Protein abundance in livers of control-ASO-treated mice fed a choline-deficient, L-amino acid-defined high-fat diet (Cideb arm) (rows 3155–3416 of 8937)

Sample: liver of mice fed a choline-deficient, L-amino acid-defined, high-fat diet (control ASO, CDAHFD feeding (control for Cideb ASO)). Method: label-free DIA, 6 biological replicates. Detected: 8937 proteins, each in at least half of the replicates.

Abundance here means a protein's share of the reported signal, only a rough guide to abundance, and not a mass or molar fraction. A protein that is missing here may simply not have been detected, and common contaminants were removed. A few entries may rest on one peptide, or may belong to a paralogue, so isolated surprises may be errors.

* Septin8 (Septin-8)	15 ppm
* Rps6kb2 (Ribosomal protein S6 kinase beta-2)	15 ppm
* Sympk (Symplekin)	15 ppm
* Rdh13 (Retinol dehydrogenase 13)	15 ppm
* Ifi211 (Interferon-activable protein 211)	15 ppm
* Myadm (Myeloid-associated differentiation marker)	15 ppm
* Pvr (Poliovirus receptor)	15 ppm
* Dnajb1 (DnaJ homolog subfamily B member 1)	15 ppm
* Rhot2 (Mitochondrial Rho GTPase 2)	15 ppm
* Ccdc93 (Coiled-coil domain-containing protein 93)	15 ppm
* Mfn1 (Mitofusin-1)	15 ppm
* Mcm3 (DNA replication licensing factor MCM3)	15 ppm
* Mrps35 (Small ribosomal subunit protein mS35)	15 ppm
* Hs1bp3 (HCLS1-binding protein 3)	15 ppm
* Elac2 (Zinc phosphodiesterase ELAC protein 2)	15 ppm
* Cops7b (COP9 signalosome complex subunit 7b)	15 ppm
* Ank1 (Ankyrin-1)	15 ppm
* Armc10 (Armadillo repeat-containing protein 10)	15 ppm
* Vamp7 (Vesicle-associated membrane protein 7)	15 ppm
* Rabac1 (Prenylated Rab acceptor protein 1)	15 ppm
* Itgav (Integrin alpha-V)	15 ppm
* Lxn (Latexin)	15 ppm
* Cirbp (Cold-inducible RNA-binding protein)	15 ppm
* Cpeb2 (Cytoplasmic polyadenylation element-binding protein 2)	15 ppm
* Pip4k2a (Phosphatidylinositol 5-phosphate 4-kinase type-2 alpha)	15 ppm
* Pspc1 (Paraspeckle component 1)	15 ppm
* Igkv1-110 (Immunoglobulin kappa variable 1-110)	15 ppm
* Gvin1 (Interferon-induced very large GTPase 1)	15 ppm
* Igfbp7 (Insulin-like growth factor-binding protein 7)	15 ppm
* Tcerg1 (Transcription elongation regulator 1)	15 ppm
* Cdk6 (Cyclin-dependent kinase 6)	15 ppm
* Tmem70 (Transmembrane protein 70, mitochondrial)	15 ppm
* Myo1d (Unconventional myosin-Id)	15 ppm
* Nnmt (Nicotinamide N-methyltransferase)	15 ppm
* Ngly1 (Peptide-N(4)-(N-acetyl-beta-glucosaminyl)asparagine amidase)	15 ppm
* Srsf6 (Serine/arginine-rich splicing factor 6)	15 ppm
* Mtpap (Poly(A) RNA polymerase, mitochondrial)	15 ppm
* Mpdz (Multiple PDZ domain protein)	15 ppm
* Rbm17 (Splicing factor 45)	14 ppm
* Larp4b (La-related protein 4B)	14 ppm
* Eif2d (Eukaryotic translation initiation factor 2D)	14 ppm
* Tor1a (Torsin-1A)	14 ppm
* Cherp (Calcium homeostasis endoplasmic reticulum protein)	14 ppm
* Tatdn1 (Deoxyribonuclease TATDN1)	14 ppm
* Tstd1 (Thiosulfate sulfurtransferase (rhodanese)-like domain containing 1)	14 ppm
* Diaph2 (Protein diaphanous homolog 2)	14 ppm
* Glg1 (Golgi apparatus protein 1)	14 ppm
* Txlna (Alpha-taxilin)	14 ppm
* Cyth1 (Cytohesin-1)	14 ppm
* Tbxas1 (Thromboxane-A synthase)	14 ppm
* Pnpla7 (Patatin-like phospholipase domain-containing protein 7)	14 ppm
* Pakap (PALM2-AKAP2 fusion protein)	14 ppm
* Bcl2l1 (Bcl-2-like protein 1)	14 ppm
* Vps35l (VPS35 endosomal protein-sorting factor-like)	14 ppm
* Cpsf7 (Cleavage and polyadenylation specificity factor subunit 7)	14 ppm
* Gak (Cyclin-G-associated kinase)	14 ppm
* Mob2 (MOB kinase activator 2)	14 ppm
* Rxra (Retinoic acid receptor RXR-alpha)	14 ppm
* Nudt16 (U8 snoRNA-decapping enzyme)	14 ppm
* Psph (Phosphoserine phosphatase)	14 ppm
* Nudcd1 (NudC domain-containing protein 1)	14 ppm
* Ldlr (Low-density lipoprotein receptor)	14 ppm
* Slc11a2 (Natural resistance-associated macrophage protein 2)	14 ppm
* Qki (KH domain-containing RNA-binding protein QKI)	14 ppm
* Lipt1 (Lipoyl amidotransferase LIPT1, mitochondrial)	14 ppm
* Sart1 (U4/U6.U5 tri-snRNP-associated protein 1)	14 ppm
* Babam2 (BRISC and BRCA1-A complex member 2)	14 ppm
* Ddx18 (ATP-dependent RNA helicase DDX18)	14 ppm
* Rrm1 (Ribonucleoside-diphosphate reductase large subunit)	14 ppm
* Eml2 (Echinoderm microtubule-associated protein-like 2)	14 ppm
* Tapbpl (Tapasin-related protein)	14 ppm
* Cadm1 (Cell adhesion molecule 1)	14 ppm
* Fxr2 (RNA-binding protein FXR2)	14 ppm
* Tollip (Toll-interacting protein)	14 ppm
* Triobp (TRIO and F-actin-binding protein)	14 ppm
* Nup62 (Nuclear pore glycoprotein p62)	14 ppm
* Kdsr (3-ketodihydrosphingosine reductase)	14 ppm
* Mms19 (MMS19 nucleotide excision repair protein homolog)	14 ppm
* Myh14 (Myosin-14)	14 ppm
* Aif1 (Allograft inflammatory factor 1)	14 ppm
* Msrb1 (Methionine-R-sulfoxide reductase B1)	14 ppm
* Slk (STE20-like serine/threonine-protein kinase)	14 ppm
* Taf15 (TAF15 RNA polymerase II, TATA box binding protein (TBP)-associated factor)	14 ppm
* Ascc3 (Activating signal cointegrator 1 complex subunit 3)	14 ppm
* Ppp2r5c (Serine/threonine-protein phosphatase 2A 56 kDa regulatory subunit gamma isoform)	14 ppm
* Minpp1 (Multiple inositol polyphosphate phosphatase 1)	14 ppm
* Stard4 (StAR-related lipid transfer protein 4)	14 ppm
* Casp7 (Caspase-7)	14 ppm
* Dnajc19 (Mitochondrial import inner membrane translocase subunit TIM14)	14 ppm
* Abcd2 (ATP-binding cassette sub-family D member 2)	14 ppm
* Psat1 (Phosphoserine aminotransferase)	14 ppm
* Ggh (Gamma-glutamyl hydrolase)	14 ppm
* S100a1 (Protein S100-A1)	14 ppm
* Itgal (Integrin alpha-L)	14 ppm
* Mapk10/Mapk9 (Mitogen-activated protein kinase 10)	14 ppm
* Nup155 (Nuclear pore complex protein Nup155)	14 ppm
* Pigt (GPI-anchor transamidase component PIGT)	14 ppm
* Bcap29 (B-cell receptor-associated protein 29)	14 ppm
* Get4 (Golgi to ER traffic protein 4 homolog)	14 ppm
* Tmx4 (Thioredoxin-related transmembrane protein 4)	14 ppm
* Entpd1 (Ectonucleoside triphosphate diphosphohydrolase 1)	14 ppm
* Vps51 (Vacuolar protein sorting-associated protein 51 homolog)	14 ppm
* Tmem230 (Transmembrane protein 230)	14 ppm
* Ocln (Occludin)	14 ppm
* Zpr1 (Zinc finger protein ZPR1)	14 ppm
* Nfkb1 (Nuclear factor NF-kappa-B p105 subunit)	14 ppm
* Mcat (Malonyl-CoA-acyl carrier protein transacylase, mitochondrial)	14 ppm
* Nudt9 (ADP-ribose pyrophosphatase, mitochondrial)	14 ppm
* Rnmt (mRNA cap guanine-N(7) methyltransferase)	14 ppm
* Hypk (Huntingtin-interacting protein K)	14 ppm
* Qpctl (Glutaminyl-peptide cyclotransferase-like protein)	14 ppm
* Strn4/Strn3 (Striatin-4)	14 ppm
* Retreg2 (Reticulophagy regulator 2)	14 ppm
* Dnajb2 (DnaJ homolog subfamily B member 2)	14 ppm
* Psmg2 (Proteasome assembly chaperone 2)	14 ppm
* Ppp2r5d (Serine/threonine-protein phosphatase 2A 56 kDa regulatory subunit)	14 ppm
* Pfdn6 (Prefoldin subunit 6)	14 ppm
* Ctbs (Di-N-acetylchitobiase)	14 ppm
* Txnl4a (Thioredoxin-like protein 4A)	14 ppm
* Scamp1 (Secretory carrier-associated membrane protein 1)	14 ppm
* Mrpl40 (Large ribosomal subunit protein mL40)	14 ppm
* Ybx3 (Y-box-binding protein 3)	14 ppm
* Dpt (Dermatopontin)	14 ppm
* Ear6 (Ear6 protein)	14 ppm
* Use1 (Vesicle transport protein USE1)	14 ppm
* Ctbp1 (C-terminal-binding protein 1)	14 ppm
* Mrpl44 (Large ribosomal subunit protein mL44)	14 ppm
* Ndufaf7 (Protein arginine methyltransferase NDUFAF7, mitochondrial)	14 ppm
* Igkv17-121 (Immunoglobulin kappa variable 17-127)	14 ppm
* Carm1 (Histone-arginine methyltransferase CARM1)	14 ppm
* Ctu1 (Cytoplasmic tRNA 2-thiolation protein 1)	14 ppm
* Atg4b (Cysteine protease ATG4B)	14 ppm
* Cox7a2l (Cytochrome c oxidase subunit 7A2-like, mitochondrial)	14 ppm
* Dhodh (Dihydroorotate dehydrogenase (quinone), mitochondrial)	14 ppm
* Rufy1 (RUN and FYVE domain-containing protein 1)	14 ppm
* Supt4h1a/Supt4h1b (Transcription elongation factor SPT4-A)	14 ppm
* Ssr3 (Translocon-associated protein subunit gamma)	14 ppm
* Mpi (Mannose-6-phosphate isomerase)	14 ppm
* Serhl (Serine hydrolase-like protein)	14 ppm
* Ptprd/Ptprf (Receptor-type tyrosine-protein phosphatase delta)	14 ppm
* Trmt2a (tRNA (uracil-5-)-methyltransferase homolog A)	14 ppm
* Plekhf1 (Pleckstrin homology domain-containing family F member 1)	14 ppm
* Golim4 (Golgi integral membrane protein 4)	14 ppm
* Slc38a4 (Sodium-coupled neutral amino acid transporter 4)	14 ppm
* Mcm4 (DNA replication licensing factor MCM4)	14 ppm
* Pip4k2c (Phosphatidylinositol 5-phosphate 4-kinase type-2 gamma)	14 ppm
* Hnf4a (Hepatocyte nuclear factor 4-alpha)	14 ppm
* Nanp (N-acylneuraminate-9-phosphatase)	13 ppm
* Ndufb1 (NADH dehydrogenase [ubiquinone] 1 beta subcomplex subunit 1)	13 ppm
* Uba6 (Ubiquitin-like modifier-activating enzyme 6)	13 ppm
* Vcpip1 (Deubiquitinating protein VCPIP1)	13 ppm
* Slc35b1 (Solute carrier family 35 member B1)	13 ppm
* Tmem160 (Transmembrane protein 160)	13 ppm
* Ppp1cc (Serine/threonine-protein phosphatase PP1-gamma catalytic subunit)	13 ppm
* Pik3r2/Pik3r1 (Phosphatidylinositol 3-kinase regulatory subunit beta)	13 ppm
* Qsox1 (Sulfhydryl oxidase 1)	13 ppm
* Nmnat3 (Nicotinamide/nicotinic acid mononucleotide adenylyltransferase 3)	13 ppm
* Mipep (Mitochondrial intermediate peptidase)	13 ppm
* Icam2 (Intercellular adhesion molecule 2)	13 ppm
* Aamdc (Mth938 domain-containing protein)	13 ppm
* Tradd (Tumor necrosis factor receptor type 1-associated DEATH domain protein)	13 ppm
* Babam1 (BRISC and BRCA1-A complex member 1)	13 ppm
* Coq4 (Ubiquinone biosynthesis protein COQ4 homolog, mitochondrial)	13 ppm
* Dctn4 (Dynactin subunit 4)	13 ppm
* Ckap4 (Cytoskeleton-associated protein 4)	13 ppm
* Wdr11 (WD repeat-containing protein 11)	13 ppm
* Clip1 (CAP-Gly domain-containing linker protein 1)	13 ppm
* Bloc1s4 (Biogenesis of lysosome-related organelles complex 1 subunit 4)	13 ppm
* Ubr2 (E3 ubiquitin-protein ligase UBR2)	13 ppm
* Afg1l (AFG1-like ATPase)	13 ppm
* Wdr43 (WD repeat-containing protein 43)	13 ppm
* Abhd10 (Palmitoyl-protein thioesterase ABHD10, mitochondrial)	13 ppm
* Ctnnbl1 (Beta-catenin-like protein 1)	13 ppm
* Slc2a9 (Solute carrier family 2, facilitated glucose transporter member 9)	13 ppm
* Proc (Vitamin K-dependent protein C)	13 ppm
* Bdh2 (Dehydrogenase/reductase SDR family member 6)	13 ppm
* Cd300lg (CMRF35-like molecule 9)	13 ppm
* Atxn2 (Ataxin-2)	13 ppm
* Fgf1 (Fibroblast growth factor 1)	13 ppm
* Fastkd2 (FAST kinase domain-containing protein 2, mitochondrial)	13 ppm
* Fhod1 (FH1/FH2 domain-containing protein 1)	13 ppm
* Vta1 (Vacuolar protein sorting-associated protein VTA1 homolog)	13 ppm
* Tsnax (Translin-associated protein X)	13 ppm
* Camk1 (Calcium/calmodulin-dependent protein kinase type 1)	13 ppm
* Mrpl45 (Large ribosomal subunit protein mL45)	13 ppm
* Ncbp1 (Nuclear cap-binding protein subunit 1)	13 ppm
* Thoc2 (THO complex subunit 2)	13 ppm
* Ttc1 (Tetratricopeptide repeat protein 1)	13 ppm
* Ssu72 (RNA polymerase II subunit A C-terminal domain phosphatase SSU72)	13 ppm
* Tmem176a (Transmembrane protein 176A)	13 ppm
* Septin4 (Septin-4)	13 ppm
* Aldh3b2/Aldh3b3/Aldh3b1 (Aldehyde dehydrogenase family 3 member B2)	13 ppm
* Mon2 (Protein MON2 homolog)	13 ppm
* Eng (Endoglin)	13 ppm
* Retn (Resistin)	13 ppm
* Tomm20 (Mitochondrial import receptor subunit TOM20 homolog)	13 ppm
* Trip11 (Thyroid hormone receptor interactor 11)	13 ppm
* C1rl (Complement C1r subcomponent-like protein)	13 ppm
* Mgat2 (Alpha-1,6-mannosyl-glycoprotein 2-beta-N-acetylglucosaminyltransferase)	13 ppm
* Jagn1 (Protein jagunal homolog 1)	13 ppm
* Isoc2b (Isochorismatase domain-containing protein 2B)	13 ppm
* Tmem167a (Protein kish-A)	13 ppm
* Ifrd2 (Interferon-related developmental regulator 2)	13 ppm
* Cda (Cytidine deaminase)	13 ppm
* Agfg1 (Arf-GAP domain and FG repeat-containing protein 1)	13 ppm
* Pnkd (Probable thioesterase PNKD)	13 ppm
* Tmem97 (Sigma intracellular receptor 2)	13 ppm
* Ahsa2 (Activator of 90 kDa heat shock protein ATPase homolog 2)	13 ppm
* Tsr2 (Pre-rRNA-processing protein TSR2 homolog)	13 ppm
* Exoc8 (Exocyst complex component 8)	13 ppm
* Cdh1 (Cadherin-1)	13 ppm
* Fabp2 (Fatty acid-binding protein, intestinal)	13 ppm
* Snca (Alpha-synuclein)	13 ppm
* Znf706 (Zinc finger protein 706)	13 ppm
* Qrsl1 (Glutamyl-tRNA(Gln) amidotransferase subunit A, mitochondrial)	13 ppm
* Gbp3 (Guanylate-binding protein 3)	13 ppm
* Armcx3 (Armadillo repeat-containing X-linked protein 3)	13 ppm
* Comtd1 (Catechol O-methyltransferase domain-containing protein 1)	13 ppm
* Actbl2 (Beta-actin-like protein 2)	13 ppm
* Mcam (Cell surface glycoprotein MUC18)	13 ppm
* Tspan31 (Tetraspanin-31)	13 ppm
* Snrpc (U1 small nuclear ribonucleoprotein C)	13 ppm
* Dpep1 (Dipeptidase 1)	13 ppm
* Rmnd1 (Required for meiotic nuclear division protein 1 homolog)	13 ppm
* Pex12 (Peroxisome assembly protein 12)	13 ppm
* Rab43/Rab19 (Ras-related protein Rab-43)	13 ppm
* Ubxn7 (UBX domain-containing protein 7)	13 ppm
* Acsl3 (Fatty acid CoA ligase Acsl3)	13 ppm
* Sumo1 (Small ubiquitin-related modifier 1)	13 ppm
* C1s1 (Complement C1s-1 subcomponent)	13 ppm
* Xpot (Exportin-T)	13 ppm
* Igkv10-96 (Ig kappa chain V-V region NQ5-89.4)	13 ppm
* Rufy3 (Protein RUFY3)	13 ppm
* Tmem38b (Trimeric intracellular cation channel type B)	13 ppm
* Poglut1 (Protein O-glucosyltransferase 1)	13 ppm
* Pglyrp2 (N-acetylmuramoyl-L-alanine amidase)	13 ppm
* Cox17 (Cytochrome c oxidase copper chaperone)	13 ppm
* Nudt14 (Uridine diphosphate glucose pyrophosphatase NUDT14)	13 ppm
* Seh1l (Nucleoporin SEH1)	13 ppm
* Elmod2 (ELMO domain-containing protein 2)	13 ppm
* Rheb (GTP-binding protein Rheb)	13 ppm
* Gatm (Glycine amidinotransferase, mitochondrial)	13 ppm
* Rragb/Rraga (Ras-related GTP-binding protein B)	13 ppm
* Klkb1 (Plasma kallikrein)	13 ppm
* Sumf2 (Inactive C-alpha-formylglycine-generating enzyme 2)	13 ppm
* Polr2a (DNA-directed RNA polymerase II subunit RPB1)	13 ppm
* Golga4 (Golgin subfamily A member 4)	13 ppm
* Rhbg (Ammonium transporter Rh type B)	13 ppm
* Unc45a (Protein unc-45 homolog A)	13 ppm
* Mrto4 (mRNA turnover protein 4 homolog)	13 ppm
* Pdcl3 (Phosducin-like protein 3)	13 ppm
* Slc39a14 (Metal cation symporter ZIP14)	13 ppm
* Itpr1 (Inositol 1,4,5-trisphosphate-gated calcium channel ITPR1)	13 ppm
* Insr (Insulin receptor)	13 ppm
* Nxf1 (Nuclear RNA export factor 1)	13 ppm
* Gltpd2 (Glycolipid transfer protein domain-containing protein 2)	13 ppm
* Tbc1d9b (TBC1 domain family member 9B)	13 ppm
* Wdr77 (Methylosome protein WDR77)	13 ppm
* Rrs1 (Ribosome biogenesis regulatory protein homolog)	13 ppm
* Phkg2 (Phosphorylase b kinase gamma catalytic chain, liver/testis isoform)	13 ppm
* Bag1 (BAG family molecular chaperone regulator 1)	13 ppm
* Bnip3l (BCL2/adenovirus E1B 19 kDa protein-interacting protein 3-like)	13 ppm